== N-Acetylhexosamine ==

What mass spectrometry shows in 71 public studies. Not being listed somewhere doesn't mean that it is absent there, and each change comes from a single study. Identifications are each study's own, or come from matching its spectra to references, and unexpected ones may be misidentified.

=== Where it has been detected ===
  liver (Mus musculus): 6 studies
  blood serum (Mus musculus): 6 studies
  blood serum (Homo sapiens): 5 studies
  blood plasma (Homo sapiens): 5 studies
  urine (Homo sapiens): 4 studies
  kidney (Mus musculus): 3 studies
  blood plasma (Mus musculus): 2 studies
  lung (Mus musculus): 2 studies
  bone marrow-derived macrophages (Mus musculus): 2 studies
  heart (Mus musculus): 2 studies
  cultured cells (Acinetobacter johnsonii): 1 study
  cultured cells (Acinetobacter radioresistens): 1 study
  whole animal (Aphaenogaster picea): 1 study
  leaf (Arabidopsis thaliana): 1 study
  seedling shoots (Arabidopsis thaliana): 1 study
  cultured cells (Auxenochlorella protothecoides): 1 study
  duodenum (Canis lupus familiaris): 1 study
  ileum (Canis lupus familiaris): 1 study
  colon (Canis lupus familiaris): 1 study
  rectum (Canis lupus familiaris): 1 study
  blood serum (Canis lupus familiaris): 1 study
  larva (Danio rerio): 1 study
  whole body (Drosophila melanogaster): 1 study
  head (Drosophila melanogaster): 1 study
  cultured cells (Escherichia coli): 1 study
  feces (Felis catus): 1 study
  latex (Hevea brasiliensis): 1 study
  pancreas (Homo sapiens): 1 study
  cerebrospinal fluid (Homo sapiens): 1 study
  AML cell lines (Homo sapiens): 1 study
  saliva (Homo sapiens): 1 study
  HT-29 cells (Homo sapiens): 1 study
  breast milk (Homo sapiens): 1 study
  liver (Homo sapiens): 1 study
  feces (Homo sapiens): 1 study
  HOG cells (Homo sapiens): 1 study
  blood (Homo sapiens): 1 study
  neutrophils (Homo sapiens): 1 study
  peripheral blood mononuclear cells (Homo sapiens): 1 study
  tumor-associated myeloid cells (Homo sapiens): 1 study
  cortical organoids (Homo sapiens): 1 study
  HEK293 cells (Homo sapiens): 1 study
  clear cell renal cell carcinoma (Homo sapiens): 1 study
  kidney (Homo sapiens): 1 study
  pupa (Megachile rotundata): 1 study
  induced pluripotent stem cells (Mus musculus): 1 study
  embryonic stem cells (Mus musculus): 1 study
  CD8+ T cells (Mus musculus): 1 study
  blood serum (Mus musculus with Pseudomonas aeruginosa): 1 study
  cecal contents (Mus musculus with Clostridium sporogenes): 1 study
  feces (Mus musculus with Clostridium sporogenes): 1 study
  urine (Mus musculus): 1 study
  cecal contents (Mus musculus with Bacteroides thetaiotaomicron with Clostridium sporogenes with Escherichia coli): 1 study
  cecal contents (Mus musculus with Bacteroides thetaiotaomicron with Clostridium sporogenes with Escherichia coli with Clostridioides difficile): 1 study
  cecal contents (Mus musculus with Citrobacter portucalensis): 1 study
  urine (Mus musculus with Bacteroides thetaiotaomicron): 1 study
  urine (Mus musculus with Clostridium sporogenes): 1 study
  urine (Mus musculus with Anaerostipes sp.): 1 study
  urine (Mus musculus with Citrobacter portucalensis): 1 study
  intestinal epithelial cells (Mus musculus): 1 study
  cerebral cortex (Mus musculus): 1 study
  tumor-associated myeloid cells (Mus musculus): 1 study
  cultured cells (Porphyromonas gingivalis): 1 study
  hippocampus (Rattus norvegicus): 1 study
  hypothalamus (Rattus norvegicus): 1 study
  duodenum (Rattus norvegicus): 1 study
  ileum (Rattus norvegicus): 1 study
  adult female worms (Schistosoma mansoni): 1 study
  feces (Sus scrofa): 1 study
  feces (Sus scrofa with Escherichia coli): 1 study
  wine (Vitis vinifera): 1 study
  dental plaque (microbial community with Homo sapiens): 1 study
  feces (microbial community with Canis lupus familiaris): 1 study

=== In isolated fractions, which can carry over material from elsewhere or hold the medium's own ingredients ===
  cultured cells, culture medium (Acinetobacter johnsonii): 1 study
  cultured cells, culture medium (Acinetobacter radioresistens): 1 study
  cultured cells, culture medium (Escherichia coli): 1 study
  kidney interstitial fluid, interstitial fluid (Mus musculus): 1 study
  liver interstitial fluid, interstitial fluid (Mus musculus): 1 study
  lung interstitial fluid, interstitial fluid (Mus musculus): 1 study
  culture medium (Mus musculus): 1 study

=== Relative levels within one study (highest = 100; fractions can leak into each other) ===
  Canis lupus familiaris: duodenum 100, ileum 32, colon 25, rectum 24
  Mus musculus: kidney 100, liver 23, lung 9, heart 3
  Mus musculus: liver interstitial fluid interstitial fluid 100, kidney interstitial fluid interstitial fluid 50, lung interstitial fluid interstitial fluid 23, heart interstitial fluid interstitial fluid 3

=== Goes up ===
  conventional microbiota vs germ-free, in cecal contents of adult male Swiss Webster mice: 2.9× (n=3)
  12 days vs 0 days after inoculation, in spent medium from axenic Phaeodactylum tricornutum cultures: 24× (n=4)
  conventional microbiota vs germ-free, in feces of adult male Swiss Webster mice: 3.2× (n=3)
  R92W-TnT hypertrophic cardiomyopathy mutant vs control, in heart tissue of mice from the R92W-TnT hypertrophic cardiomyopathy model line: 2.3× (n=8)
  melanized pupae vs red-eye pupae, in whole pupae of the alfalfa leafcutting bee Megachile rotundata: 1.5× (n=20)
  radiation plus nanoparticle therapy vs radiation alone, in Gr1-positive tumor-associated myeloid cells isolated by magnetic beads from brain tumors of glioma-bearing mice: 2× (n=3)

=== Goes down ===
  IL-4 (20 ng/ml, 16 h) vs untreated, in wild-type, in bone marrow-derived macrophages from C57BL/6J mice: 4.9× (n=4)
  ndufs2-/- vs wild type, in whole 7-day-old zebrafish larvae: 2.3× (n=3)
  conventional microbiota vs germ-free, in urine of adult male Swiss Webster mice: 2.4× (n=3)

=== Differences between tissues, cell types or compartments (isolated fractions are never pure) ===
  ileum vs duodenum, in intestinal contents of healthy adult dogs: 3× lower (n=6)
  kidney vs heart, in Mus musculus: 21× higher (n=8)
  kidney vs heart interstitial fluid, in Mus musculus interstitial fluid: 11× higher (n=8)
  liver vs heart, in Mus musculus: 5.4× higher (n=8)
  liver vs heart interstitial fluid, in Mus musculus interstitial fluid: 20× higher (n=8)
  lung vs heart, in Mus musculus: 2.6× higher (n=7)
  lung vs heart interstitial fluid, in Mus musculus interstitial fluid: 9.2× higher (n=8)